Oryza sativa Os07g0160400 – Os07g0160400 protein

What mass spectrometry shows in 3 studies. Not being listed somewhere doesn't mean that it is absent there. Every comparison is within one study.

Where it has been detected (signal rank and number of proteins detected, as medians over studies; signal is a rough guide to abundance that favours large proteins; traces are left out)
  leaf: no. 2400 of 6800 (2 studies, 1500 to 3200)
  seedling: no. 2100 of 4200 (1 study)

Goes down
  150 mM NaCl (12 h) vs untreated — leaves of two-week-old hydroponically grown rice plants — 1.6× (n=3)